PC 18:2_20:3

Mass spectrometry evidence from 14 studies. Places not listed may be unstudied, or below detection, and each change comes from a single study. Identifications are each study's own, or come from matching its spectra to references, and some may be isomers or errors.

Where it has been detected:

blood plasma (Homo sapiens) | 4 studies
tongue (Homo sapiens) | 1 study
subcutaneous adipose tissue (Homo sapiens) | 1 study
visceral adipose tissue (Homo sapiens) | 1 study
blood serum (Homo sapiens) | 1 study
MCF-7 cells (Homo sapiens) | 1 study
T-47D cells (Homo sapiens) | 1 study
A549 cells (Homo sapiens) | 1 study
liver (Macaca fascicularis) | 1 study
blood serum (Macaca fascicularis) | 1 study
hepatic portal vein serum (Macaca fascicularis) | 1 study
bone marrow-derived macrophages (Mus musculus) | 1 study
liver (Mus musculus) | 1 study
white adipose tissue (Myotis lucifugus) | 1 study
blood plasma (Rattus norvegicus) | 1 study

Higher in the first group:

acetylated LDL preload vs untreated, in bone marrow-derived macrophages from male C57BL/6J mice: 5.9× (n=4)
TLR3 ligand (24 h) vs untreated, in bone marrow-derived macrophages differentiated in culture from C57BL/6J mice: 1.7× (n=4)
palbociclib (200 nM, 7 days) vs DMSO, in human MCF-7 breast cancer cells: 1.8× (n=4)
giredestrant plus palbociclib (7 days) vs DMSO, in human MCF-7 breast cancer cells: 2.7× (n=4)
giredestrant plus palbociclib (7 days) vs DMSO, in human T-47D breast cancer cells: 2.7× (n=4)

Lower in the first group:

full-length NRF2 vs luciferase construct, both with doxycycline, in human A549 lung cancer cells with doxycycline-inducible NRF2 shRNA and rescue construct: 1.5× (n=4)
TLR7 ligand (48 h) vs untreated, in bone marrow-derived macrophages from male C57BL/6J mice: quantified only in untreated (n=4)
TLR9 ligand (48 h) vs untreated, in bone marrow-derived macrophages from male C57BL/6J mice: quantified only in untreated (n=4)
TLR4 ligand (48 h) vs no ligand, both preloaded with acetylated LDL, in bone marrow-derived macrophages from male C57BL/6J mice: 1.7× (n=4)
TLR2 ligand (48 h) vs untreated, in bone marrow-derived macrophages differentiated in culture from C57BL/6J mice: 2× (n=4)
TLR9 ligand (48 h) vs untreated, in bone marrow-derived macrophages differentiated in culture from C57BL/6J mice: 1.9× (n=4)
TLR9 ligand (48 h) vs untreated, in bone marrow-derived macrophages from C57BL/6J mice: quantified only in WT untreated (n=4)
TLR4 ligand vs untreated, in IFNAR knockout cells, in bone marrow-derived macrophages from C57BL/6J mice, IFNAR knockout: quantified only in untreated (n=4)
TLR4 ligand plus interferon-gamma vs untreated, in IFNAR knockout cells, in bone marrow-derived macrophages from C57BL/6J mice, IFNAR knockout: quantified only in untreated (n=4)